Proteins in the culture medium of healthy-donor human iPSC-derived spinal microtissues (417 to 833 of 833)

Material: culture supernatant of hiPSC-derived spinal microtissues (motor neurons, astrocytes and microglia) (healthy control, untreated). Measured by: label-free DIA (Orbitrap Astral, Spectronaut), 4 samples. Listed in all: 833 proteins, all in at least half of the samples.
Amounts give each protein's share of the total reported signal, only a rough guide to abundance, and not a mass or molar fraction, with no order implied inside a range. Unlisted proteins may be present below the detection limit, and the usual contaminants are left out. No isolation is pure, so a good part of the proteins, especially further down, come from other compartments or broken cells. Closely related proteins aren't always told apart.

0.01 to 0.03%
gene name	annotated in
A0A5C2FTW3	
A0A5C2GQ13	
A2ML1	secreted
A8K0B6	
A8K430	
ACO2	mitochondrion
ACOT7	cytoplasm and cytosol
ACP5	lysosome
ACSS3	mitochondrion
ADA2	secreted
ADAMDEC1	secreted
AGO1	cytoplasm and p-body
AHNAK	nucleus
AK3	mitochondrion
AKR1B1	cytoplasm
ALAD	cytoplasm and cytosol
ALYREF	nucleus and cytoplasm
ANP32A	nucleus and cytoplasm
AP1M1	Golgi and cytoplasmic vesicle
AP2M1	cell membrane and membrane
APEH	cytoplasm
APP	cell membrane and membrane
ARF3/ARF1	Golgi and cytoplasm
ARF4	Golgi and membrane
ARSA	endoplasmic reticulum and lysosome
ARSB	lysosome and cell surface
ASL	
ATIC	cytoplasm and cytosol
ATP1A1	cell membrane and basolateral cell membrane
ATP5F1B	mitochondrion
B4DSQ5	
BHMT/BHMT2	cytoplasm and cytosol
BPIFA1	secreted
BPIFA2	secreted
CAB39	cytoplasm
CACYBP	nucleus and cytoplasm
CAND1	cytoplasm and nucleus
CAPG	nucleus and cytoplasm
CAPN1	cytoplasm and cell membrane
CAPZA1	cytoplasm and cytoskeleton
CARS1	cytoplasm
CCT2	cytoplasm
CD44	cell membrane and cell projection
CFL2	nucleus and cytoplasm
CFP	secreted
CLEC3B	secreted
CLIC1	nucleus and cytoplasm
CLSTN2	postsynaptic cell membrane and endoplasmic reticulum
CLU	secreted and cytoplasm
COL5A1	secreted and extracellular space
COL5A2	secreted and extracellular space
COPA	cytoplasm and Golgi
COPB1	cytoplasm and Golgi
COPB2	cytoplasm and cytosol
CORO1B	cytoplasm and cytoskeleton
CP	
CPA4	secreted
CPS1	mitochondrion and nucleus
CPVL	
CRABP1	cytoplasm
CRYZ	cytoplasm
CS	mitochondrion
CSRP1	nucleus
CTSA	lysosome
CTSG	cell membrane and cytoplasmic granule
CTSV	lysosome
CUL3	nucleus and Golgi
CYRIB	membrane and mitochondrion
DDC	
DDX42	cytoplasm and nucleus
DHX9	nucleus and nucleoplasm
DSTN	
ECH1	mitochondrion and peroxisome
EIF1AY/EIF1AX	cytoplasm
EIF2S3	cytoplasm and cytosol
EIF3CL/EIF3C	cytoplasm
EIF5A/EIF5A2	cytoplasm and nucleus
EMILIN2	secreted and extracellular space
EPRS1	cytoplasm and cytosol
FABP7	cytoplasm
FBLN1	secreted and extracellular space
FKBP4	cytoplasm and cytosol
FLNB	cytoplasm and cell cortex
FLNC	cytoplasm and membrane
G6PD	cytoplasm and cytosol
GAA	lysosome
GANAB	endoplasmic reticulum and Golgi
GAP43	cell membrane and cell projection
GARS1	cytoplasm and cell projection
GBA1	lysosome
GLB1	lysosome and cytoplasm
GLOD4	mitochondrion
GPC1	cell membrane and endosome
GPC2	cell membrane and secreted
GSDMA	cytoplasm and perinuclear region
GSS	
H1-0	nucleus and chromosome
HDHD2	
HEXA	lysosome
HGFAC	secreted
HK1	mitochondrion and cytoplasm
HMGA2	nucleus
HPD	cytoplasm and endoplasmic reticulum
IARS1	cytoplasm and cytosol
IDH2	mitochondrion
IFI30	secreted and lysosome
IGF2BP1	nucleus and cytoplasm
IGFBP2	secreted
IGFBP6	secreted
IMPA1	cytoplasm
IMPDH2	cytoplasm and nucleus
KARS1	cytoplasm and cytosol
KIF5C	cytoplasm and cytoskeleton
KLC1	cell projection and growth cone
KRT8	cytoplasm and nucleus
KTN1	endoplasmic reticulum
LARS1	
LASP1	cytoplasm and cell cortex
LGALS3BP	secreted and extracellular space
LIPA	lysosome
LMNB2	nucleus
LRP1	cell membrane and membrane
LRPAP1	rough endoplasmic reticulum lumen and endoplasmic reticulum
LUM	secreted and extracellular space
MAN2B1	lysosome
MMP1	secreted and extracellular space
MMP14	cell membrane and melanosome
MPO	lysosome
MT2A/MT1G/MT1X	
MVP	cytoplasm and nucleus
MYL6	
NACA	cytoplasm and nucleus
NAGK	
NARS1	cytoplasm
NCAN	secreted
NEFM	cytoplasm and cytoskeleton
NIPSNAP3A	cytoplasm and cytosol
NRP1	secreted and mitochondrion
NTN1	secreted and cytoplasm
NUDC	cytoplasm and cytoskeleton
NUDT5	nucleus
OTUB1	cytoplasm
P4HB	endoplasmic reticulum and melanosome
PABPC1	
PCBP1	nucleus and cytoplasm
PCCA	mitochondrion
PCMT1	cytoplasm and cytosol
PCOLCE	secreted
PDIA6	endoplasmic reticulum and cell membrane
PEPD	
PGLS	cytoplasm
PIN4	nucleus and nucleolus
PKP1	cell junction and desmosome
PLBD1	lysosome
PLBD2	lysosome
PLOD1	rough endoplasmic reticulum membrane
PLS3	cytoplasm
PPP1R7	nucleus
PPP2R1A	cytoplasm and nucleus
PRB1	secreted
PRDX3	mitochondrion and cytoplasm
PRMT1	nucleus and nucleoplasm
PSIP1	nucleus
PSMC1	cytoplasm and nucleus
PSMC2	cytoplasm
PSMC3	cytoplasm and nucleus
PSMC5	cytoplasm and nucleus
PSMC6	cytoplasm and nucleus
PSMD12	
PSMD13	
PSMD14	
PSMD6	
PSME1	
PTBP1	nucleus
PTPA	cytoplasm and nucleus
RAB11B	recycling endosome membrane and cytoplasmic vesicle
RAB2A	endoplasmic reticulum and melanosome
RAB7A	
RACK1	cell membrane and cytoplasm
RARS1	cytoplasm and cytosol
RCC2	nucleus and nucleolus
REEP5	endoplasmic reticulum and sarcoplasmic reticulum membrane
RHOA	cell membrane and cytoplasm
RNASE4	secreted
RNH1	cytoplasm and nucleus
RPL18	cytoplasm and cytosol
RPL24	cytoplasm
RPL26/RPL26L1	cytoplasm
RPL27	cytoplasm and cytosol
RPL28	cytoplasm
RPL31	cytoplasm
RPL5	cytoplasm and nucleus
RPL6	cytoplasm and cytosol
RPL7	cytoplasm
RPL7A	cytoplasm
RPL8	cytoplasm
RPL9	cytoplasm
RPLP0	nucleus and cytoplasm
RPLP2	
RPS13	cytoplasm and nucleus
RPS2	cytoplasm and nucleus
RPS20	cytoplasm
RPS25	cytoplasm
RPS5	cytoplasm and nucleus
RPS6	cytoplasm and nucleus
RPS8	cytoplasm and membrane
RPS9	cytoplasm and nucleus
RPSA	cell membrane and cytoplasm
RSU1	
RUVBL2	nucleus and nucleoplasm
S100A13	cytoplasm and secreted
SDCBP	cell junction and focal adhesion
SEC23B	cytoplasmic vesicle and copii-coated vesicle membrane
SELENBP1	nucleus and cytoplasm
SEPTIN11	cytoplasm and cytoskeleton
SERPINA12	secreted
SERPINA3	secreted
SERPINB2	cytoplasm and secreted
SERPINE1	secreted
SET	cytoplasm and cytosol
SFN	cytoplasm and nucleus
SH3BGRL3	cytoplasm and cytosol
SHMT2	mitochondrion and cytoplasm
SLC3A2	
SND1	cytoplasm and nucleus
SNRNP70	nucleus and nucleoplasm
SPON2	secreted and extracellular space
SSB	nucleus
ST13/ST13P4	cytoplasm
SUB1	nucleus
SYNCRIP	cytoplasm and microsome
TAGLN	cytoplasm
TAGLN2	
THUMPD1	
TLN1	cell projection and ruffle membrane
TOP1	nucleus and nucleolus
TPM1	cytoplasm and cytoskeleton
TPM2	cytoplasm and cytoskeleton
TRIM28	nucleus
TSNAX	cytoplasm and perinuclear region
U2AF2	nucleus
UBA2	cytoplasm and nucleus
UBE2V1	nucleus
UBLCP1	nucleus
USP14	cytoplasm and cell membrane
VAPA	endoplasmic reticulum and cell membrane
VAT1	cytoplasm and mitochondrion
VCAN	secreted and extracellular space
VPS26B	cytoplasm and membrane
WARS1	cytoplasm

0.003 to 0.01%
gene name	annotated in
A0A5C2GVU0	
ABHD14B	cytoplasm and nucleus
ACO1	cytoplasm and cytosol
ACP2	lysosome
ADSS2	cytoplasm and mitochondrion
AK2	mitochondrion
ANPEP	cell membrane
ANXA11	cytoplasm and melanosome
ANXA6	cytoplasm and melanosome
AP2A1	cell membrane and membrane
AP2A2	cell membrane and membrane
ARCN1	cytoplasm and Golgi
ARHGAP1	cytoplasm
B4GAT1	Golgi
BANF1	nucleus and chromosome
BCAT2	mitochondrion
BLVRA	cytoplasm and cytosol
BPNT1	
CASP3	cytoplasm
CCN2	secreted and extracellular space
CD9	cell membrane and membrane
CDH2	cell membrane and sarcolemma
CFH	
CHI3L1	secreted and extracellular space
CLSTN3	postsynaptic cell membrane and endoplasmic reticulum
CNTNAP2	membrane and cell projection
COL11A1	secreted and extracellular space
COL12A1	secreted and extracellular space
COL2A1	secreted and extracellular space
COL4A2	secreted and extracellular space
COL6A3	secreted and extracellular space
COMP	secreted and extracellular space
COPG1	cytoplasm and Golgi
COPS2	cytoplasm and nucleus
COPS4	cytoplasm and nucleus
CTBS	lysosome
CTSL	lysosome and apical cell membrane
CTSS	lysosome and secreted
CUTA	
DARS1	cytoplasm and cytosol
DHX15	nucleus and nucleolus
DPP7	lysosome and cytoplasmic vesicle
EEF1D	nucleus
EIF3A	cytoplasm
EIF3G	cytoplasm and nucleus
EIF3L	cytoplasm
ERAP1	
ESD	cytoplasm and cytoplasmic vesicle
EXT1	Golgi and endoplasmic reticulum
F10	secreted
FHL1	cytoplasm and nucleus
FKBP10	endoplasmic reticulum
FKBP5	cytoplasm and nucleus
FTH1	cytoplasm and lysosome
GALNT7	Golgi
GBE1	
GCLC	
GLO1	
GRN	secreted and lysosome
GSR	mitochondrion and cytoplasm
HAGH	mitochondrion and cytoplasm
HAL	
HSD17B10	mitochondrion
HSPA9	mitochondrion and nucleus
HTRA1	cell membrane and secreted
IFI16	nucleus and cytoplasm
IPO5	cytoplasm and nucleus
IVL	cytoplasm
KYNU	cytoplasm and cytosol
LAMA4	secreted and extracellular space
LAMP1	lysosome and endosome membrane
MAN2B2	secreted
MINPP1	endoplasmic reticulum and secreted
MUC5B	secreted
MYH10	cell projection and lamellipodium
NAGA	lysosome
NELL1	cytoplasm and nucleus
NEO1	cell membrane
NFASC	cell membrane and cell junction
NIBAN2	cytoplasm and cytosol
NIF3L1	cytoplasm and nucleus
PDCD6IP	cytoplasm and cytosol
PFKL	cytoplasm
PGM2L1	cytoplasm and cytosol
PLA2G15	lysosome and secreted
POF1B	cell junction and tight junction
POFUT1	endoplasmic reticulum
PRDX5	mitochondrion and cytoplasm
PRKACA	cytoplasm and cell membrane
PRKDC	nucleus and nucleolus
PROS1	secreted
PSMC4	cytoplasm and nucleus
PSMD2	
PTK7	membrane and cell junction
QARS1	cytoplasm and cytosol
RCN1	endoplasmic reticulum
RECQL	nucleus
RNASE7	secreted
RNASET2	secreted and lysosome
RPL12	cytoplasm
RPL13	cytoplasm
RPL13A/RPL13AP3	cytoplasm
RPL14	cytoplasm
RPL15	cytoplasm
RPL34	cytoplasm and cytosol
RPL36AL	cytoplasm
RPS23	cytoplasm and cytosol
RPS24	cytoplasm and nucleus
RUVBL1	nucleus and nucleoplasm
S100A16	nucleus and nucleolus
SEMG1	secreted
SEPTIN7	cytoplasm and chromosome
SEPTIN9	cytoplasm and cytoskeleton
SERBP1	cytoplasm and nucleus
SERPINB6	cytoplasm
SERPINB7	cytoplasm
SERPINB8	cytoplasm
SERPINB9	cytoplasm
SF3B1	nucleus
SH3BGRL	cytoplasm and cytosol
SMAP1	cell membrane
SORD	mitochondrion and cell projection
SPTAN1	cytoplasm and cytoskeleton
SRSF3	nucleus and cytoplasm
SUPT16H	nucleus and chromosome
TFRC	cell membrane and melanosome
THOP1	cytoplasm
TNPO1	cytoplasm and nucleus
TPP1	lysosome and melanosome
TYMP	
VARS1	
VPS35	cytoplasm and membrane
ZNF207	nucleus and chromosome

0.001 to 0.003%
gene	annotated in
AEBP1	secreted and cytoplasm
APLP1	cell membrane and cytoplasm
ASS1	cytoplasm and cytosol
ATP5F1A	mitochondrion and cell membrane
ATP6AP1	endoplasmic reticulum and cytoplasmic vesicle
B4DL49	
BZW1	
CLC	cytoplasm and cytosol
CNTN2	cell membrane
COL4A1	secreted and extracellular space
CRNN	cytoplasm
DDTL/DDT	cytoplasm
EEA1	cytoplasm and early endosome membrane
FTL	cytoplasmic vesicle and autophagosome
GLA	lysosome
GMPS	cytoplasm and cytosol
GPS1	cytoplasm and nucleus
HSPH1	cytoplasm
NCCRP1	cytoplasm
RTCB	nucleus and cytoplasm
SCG3	cytoplasmic vesicle and secretory vesicle
SSRP1	nucleus and nucleolus
TPR	nucleus and nuclear pore complex
TXNDC5	endoplasmic reticulum

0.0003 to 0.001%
gene	annotated in
CES1	endoplasmic reticulum and cytoplasm
CXCL1	secreted
FAHD1	mitochondrion and cytoplasm
LAMB1	secreted and extracellular space
PPL	cell junction and desmosome
PRDX4	cytoplasm and endoplasmic reticulum
RPL17	cytoplasm
RPL3	nucleus and nucleolus
STRAP	cytoplasm and nucleus
TGM2	cytoplasm and cytosol